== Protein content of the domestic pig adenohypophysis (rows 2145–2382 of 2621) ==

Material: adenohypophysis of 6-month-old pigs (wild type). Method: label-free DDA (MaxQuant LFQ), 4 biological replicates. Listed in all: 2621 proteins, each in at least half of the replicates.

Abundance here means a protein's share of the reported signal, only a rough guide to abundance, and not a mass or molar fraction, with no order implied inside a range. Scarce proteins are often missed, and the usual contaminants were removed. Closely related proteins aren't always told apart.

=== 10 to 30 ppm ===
gene or accession,protein name
ACTR10,Actin-related protein 10
ANPEP,Aminopeptidase N
C7,Complement component C7
CASP3,Caspase-3
EIF1B,Eukaryotic translation initiation factor 1b
ENO3,Beta-enolase
HOPX,Homeodomain-only protein
IRF3,Interferon regulatory factor 3
MFSD6,Major facilitator superfamily domain-containing protein 6
MMUT,"Methylmalonyl-CoA mutase, mitochondrial"
MT-ATP8,ATP synthase F(0) complex subunit 8
NP_001026967,FAS-associated death domain protein
NP_001090920,complement component C8 beta chain precursor
NP_001098778,"NAD-dependent protein deacylase sirtuin-5, mitochondrial"
NP_001124202,estradiol 17-beta-dehydrogenase 8
NP_001124205,adenylosuccinate lyase
NP_001138693,ADP-ribosylation factor 5
NP_001153743,protein S100-A8
NP_001159781,survival of motor neuron-related-splicing factor 30
NP_001165224,sodium/potassium-transporting ATPase subunit alpha-3
NP_001172098,secretory carrier-associated membrane protein 3
NP_001177097,protein S100-A14
NP_001177164,E3 ubiquitin-protein ligase RING1
NP_001183950,hydroxysteroid dehydrogenase-like protein 2
NP_001230510,serine/threonine-protein phosphatase CPPED1
NP_001230604,thiopurine S-methyltransferase
NP_001230629,ER membrane protein complex subunit 7 precursor
NP_001230754,protein transport protein Sec61 subunit beta
NP_001230809,PRA1 family protein 2
NP_001231055,mitochondrial fission factor
NP_001231349,charged multivesicular body protein 2b
NP_001231353,pre-mRNA-splicing factor SPF27
NP_001231408,derlin-1
NP_001231591,ethanolaminephosphotransferase 1
NP_001231861,sulfatase-modifying factor 1 precursor
NP_001231923,vacuolar protein sorting-associated protein 45
NP_001295339,diphosphoinositol polyphosphate phosphohydrolase 1
RABAC1,Prenylated Rab acceptor protein 1
RABGGTA,Geranylgeranyl transferase type-2 subunit alpha
RPS23,Small ribosomal subunit protein uS12
RPS29,Small ribosomal subunit protein uS14
XP_001924429,elongator complex protein 1
XP_001925325,sphingomyelin phosphodiesterase 2
XP_001925858,huntingtin-interacting protein 1-related protein
XP_001925861,"calcium uniporter protein, mitochondrial isoform X1"
XP_001926497,"2,5-phosphodiesterase 12"
XP_001926853,"L-2-hydroxyglutarate dehydrogenase, mitochondrial isoform X1"
XP_001927971,prostaglandin E synthase 2
XP_001928756,leucine-rich glioma-inactivated protein 1 isoform X2
XP_003122566,dr1-associated corepressor isoform X2
XP_003122590,delta(14)-sterol reductase
XP_003122597,ADP-ribosylation factor-like protein 2 isoform X2
XP_003122917,"pyruvate dehydrogenase protein X component, mitochondrial"
XP_003127009,protein NDRG4 isoform X7
XP_003129882,KDEL motif-containing protein 2 isoform X9
XP_003130289,mitochondrial-processing peptidase subunit beta
XP_003131623,canalicular multispecific organic anion transporter 2
XP_003132297,WD repeat-containing protein 82
XP_003132451,histone H1x
XP_003132730,ubiquitin-like-conjugating enzyme ATG3
XP_003133041,synaptosomal-associated protein 29
XP_003134450,charged multivesicular body protein 4b
XP_003135104,NADH dehydrogenase
XP_003135279,cleavage stimulation factor subunit 2 isoform X2
XP_003135306,thymosin beta-15A
XP_003353667,U4/U6 small nuclear ribonucleoprotein Prp4 isoform X1
XP_003353735,laminin subunit gamma-3
XP_003356782,heat shock-related 70 kDa protein 2
XP_003356881,major facilitator superfamily domain-containing protein 10
XP_003356895,"grpE protein homolog 1, mitochondrial"
XP_003480386,40S ribosomal protein S27-like
XP_003481158,ras-related protein Rab-26
XP_003483597,Golgi-specific brefeldin A-resistance guanine nucleotide exchange factor 1
XP_003483803,"retinal rod rhodopsin-sensitive cGMP 3,5-cyclic phosphodiesterase subunit delta"
XP_005652934,UV excision repair protein RAD23 homolog A isoform X2
XP_005655473,cold shock domain-containing protein E1 isoform X3
XP_005656604,caspase-6 isoform X1
XP_005657711,AP-3 complex subunit mu-2 isoform X1
XP_005660587,nuclear pore complex protein Nup214 isoform X2
XP_005663027,pyruvate dehyrogenase phosphatase catalytic subunit 1 isoform X4
XP_005663384,dolichol-phosphate mannosyltransferase subunit 3
XP_005665949,LEM domain-containing protein 2
XP_005668869,GH3 domain-containing protein isoform X2
XP_005669251,chromatin complexes subunit BAP18 isoform X2
XP_005670197,60S ribosomal protein L35a
XP_005670784,mevalonate kinase isoform X1
XP_005673220,mesoderm-specific transcript homolog protein isoform X4
XP_005673329,U6 snRNA-associated Sm-like protein LSm5 isoform X1
XP_005673555,"acyl-coenzyme A thioesterase 9, mitochondrial isoform X3"
XP_005674023,"sterol-4-alpha-carboxylate 3-dehydrogenase, decarboxylating isoform X1"
XP_013854409,transmembrane protein 201 isoform X2
XP_020919515,neudesin
XP_020919891,CUGBP Elav-like family member 2 isoform X1
XP_020920179,importin-9 isoform X2
XP_020921039,serine/threonine-protein kinase 24 isoform X1
XP_020922114,"39S ribosomal protein L12, mitochondrial isoform X2"
XP_020922158,charged multivesicular body protein 6
XP_020922537,nucleolar transcription factor 1 isoform X3
XP_020923120,proteasome-associated protein ECM29 homolog isoform X2
XP_020923641,protein flightless-1 homolog isoform X1
XP_020923915,cytochrome c oxidase copper chaperone isoform X1
XP_020923939,programmed cell death protein 10 isoform X1
XP_020925820,UBX domain-containing protein 7
XP_020926965,zinc finger and BTB domain-containing protein 20 isoform X3
XP_020927339,Golgi reassembly-stacking protein 1 isoform X2
XP_020928970,palladin isoform X3
XP_020930056,tubulin-specific chaperone E isoform X2
XP_020930347,integrin alpha-V isoform X3
XP_020930409,nucleoporin NUP53
XP_020930545,ectonucleotide pyrophosphatase/phosphodiesterase family member 6
XP_020930641,secernin-3 isoform X3
XP_020931135,leucine-rich repeat flightless-interacting protein 1 isoform X5
XP_020931393,calcium-binding protein 39
XP_020931517,GPI inositol-deacylase isoform X4
XP_020931531,arf-GAP domain and FG repeat-containing protein 1 isoform X12
XP_020932355,cytoplasmic FMR1-interacting protein 2 isoform X2
XP_020932637,zinc finger RNA-binding protein isoform X2
XP_020933273,pre-mRNA-processing factor 6 isoform X2
XP_020933449,carnitine O-acetyltransferase isoform X1
XP_020933922,endoplasmic reticulum-Golgi intermediate compartment protein 3 isoform X3
XP_020934724,microtubule-associated protein 1S isoform X1
XP_020935550,HIV Tat-specific factor 1
XP_020936002,ribosomal protein S6 kinase alpha-3 isoform X1
XP_020936019,RNA-binding protein 10 isoform X3
XP_020936706,sulfhydryl oxidase 2 isoform X1
XP_020938290,"cysteine--tRNA ligase, cytoplasmic isoform X1"
XP_020938970,alpha-parvin
XP_020941291,phosphoserine phosphatase isoform X1
XP_020941754,neuronal pentraxin-2
XP_020941917,AP-1 complex subunit sigma-1A
XP_020942130,ubiquitin domain-containing protein UBFD1 isoform X6
XP_020942985,"serine protease HTRA2, mitochondrial"
XP_020943022,MOB kinase activator 1A
XP_020943073,"NFU1 iron-sulfur cluster scaffold homolog, mitochondrial isoform X3"
XP_020943688,coronin-1A
XP_020944008,BRCA1-A complex subunit BRE isoform X2
XP_020944147,syntenin-1 isoform X4
XP_020945516,cingulin
XP_020945720,glutathione S-transferase Mu 1
XP_020947142,GTP-binding protein 1 isoform X1
XP_020947486,"serine hydroxymethyltransferase, mitochondrial"
XP_020947548,protein OS-9
XP_020947557,"elongation factor Ts, mitochondrial"
XP_020950674,60S ribosomal protein L28 isoform X1
XP_020951030,mitofusin-2 isoform X1
XP_020951188,UDP-glucose 4-epimerase
XP_020951332,regulator of chromosome condensation isoform X4
XP_020952022,cAMP-dependent protein kinase catalytic subunit beta isoform X2
XP_020952417,translation initiation factor eIF-2B subunit gamma isoform X2
XP_020954789,prostaglandin reductase 3 isoform X1
XP_020955214,SNW domain-containing protein 1
XP_020955243,protein sel-1 homolog 1 isoform X1
XP_020955568,cell death regulator Aven
XP_020956362,ankyrin-2
XP_020956854,OCIA domain-containing protein 1 isoform X1
XP_020957682,ester hydrolase C11orf54 homolog isoform X1
XP_020957941,transformer-2 protein homolog alpha isoform X2

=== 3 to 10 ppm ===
gene or accession,protein
ANGPT1,Angiopoietin-1
B3GALNT1,"UDP-GalNAc:beta-1,3-N-acetylgalactosaminyltransferase 1"
BID,BH3-interacting domain death agonist
GON7,EKC/KEOPS complex subunit GON7
MGST1,Microsomal glutathione S-transferase 1
NLN,"Neurolysin, mitochondrial"
NP_001098768,torsin-1A precursor
NP_001106914,"enoyl-CoA delta isomerase 2, mitochondrial"
NP_001153080,"pyruvate dehydrogenase (acetyl-transferring) kinase isozyme 1, mitochondrial"
NP_001191781,fucose-1-phosphate guanylyltransferase
NP_001230490,NHL repeat-containing protein 2
NP_001231211,THUMP domain-containing protein 1
NP_001231438,acidic fibroblast growth factor intracellular-binding protein
NP_001302503,glutathione S-transferase kappa 1
S100A12,Protein S100-A12
TGFBR3,Transforming growth factor beta receptor type 3
TMCO1,Calcium load-activated calcium channel
XP_001924746,YLP motif-containing protein 1
XP_001925485,H/ACA ribonucleoprotein complex subunit 3
XP_003123248,mitochondrial import inner membrane translocase subunit TIM44
XP_003123798,protein FAM151B isoform X1
XP_003124992,"all-trans-retinol 13,14-reductase"
XP_003125203,protein phosphatase 1 regulatory subunit 21 isoform X1
XP_003126905,telomeric repeat-binding factor 2-interacting protein 1
XP_003126917,ATP-dependent RNA helicase DDX19A
XP_003127816,peflin isoform X2
XP_003131621,"acyl-CoA synthetase family member 2, mitochondrial isoform X1"
XP_003131834,carboxypeptidase D
XP_003134012,superkiller viralicidic activity 2-like 2
XP_003134014,sorting nexin-18 isoform X2
XP_003135341,TBC1 domain family member 8B
XP_003135565,ras-related protein Rab-39B
XP_003354023,guanidinoacetate N-methyltransferase isoform X9
XP_003354974,cleavage and polyadenylation specificity factor subunit 3 isoform X1
XP_003480936,signal recognition particle 19 kDa protein isoform X1
XP_003483948,putative hydrolase RBBP9
XP_005653776,vesicle-associated membrane protein 4 isoform X2
XP_005653804,protein odr-4 homolog
XP_005655770,anoctamin-6
XP_005661273,epidermal growth factor receptor substrate 15-like 1 isoform X16
XP_005667349,L-aminoadipate-semialdehyde dehydrogenase-phosphopantetheinyl transferase isoform X2
XP_013837209,poly
XP_013839241,heat shock 70 kDa protein 12A isoform X5
XP_013839444,1-acyl-sn-glycerol-3-phosphate acyltransferase epsilon isoform X1
XP_013850573,kinesin-like protein KIF3A isoform X6
XP_013852472,thrombospondin-3
XP_013854562,importin subunit alpha-7 isoform X2
XP_013854570,histone deacetylase 1
XP_020918772,focadhesin isoform X1
XP_020923484,DNA-directed RNA polymerase II subunit RPB1
XP_020923657,developmentally-regulated GTP-binding protein 2
XP_020925470,MICOS complex subunit MIC25
XP_020926395,vitamin K-dependent protein S
XP_020926492,coxsackievirus and adenovirus receptor isoform X2
XP_020928249,ensconsin isoform X9
XP_020928655,"2-oxoglutarate dehydrogenase-like, mitochondrial"
XP_020929373,von Willebrand factor A domain-containing protein 2
XP_020929650,conserved oligomeric Golgi complex subunit 2
XP_020931398,beta-galactosidase-1-like protein
XP_020933084,kinesin-like protein KIF3B
XP_020934572,GTPase IMAP family member 4
XP_020934889,nuclear pore complex protein Nup205 isoform X3
XP_020935282,dihydrofolate reductase isoform X1
XP_020935334,N-alpha-acetyltransferase 10 isoform X1
XP_020936109,"trimethyllysine dioxygenase, mitochondrial isoform X1"
XP_020936882,rab-like protein 6
XP_020938526,zinc finger protein-like 1 isoform X1
XP_020938691,thioredoxin-related transmembrane protein 2 isoform X3
XP_020938923,tumor susceptibility gene 101 protein
XP_020940895,cytoskeleton-associated protein 5 isoform X4
XP_020941415,VIP36-like protein isoform X2
XP_020942118,protein kinase C beta type isoform X1
XP_020943061,nucleolysin TIA-1 isoform X5
XP_020943070,AP2-associated protein kinase 1
XP_020945188,protoporphyrinogen oxidase isoform X2
XP_020947366,cysteine sulfinic acid decarboxylase isoform X7
XP_020947485,prolow-density lipoprotein receptor-related protein 1
XP_020949912,protein C19orf12 homolog
XP_020951671,CAAX prenyl protease 1 homolog isoform X1
XP_020953691,CD2-associated protein isoform X2
XP_020956520,spondin-2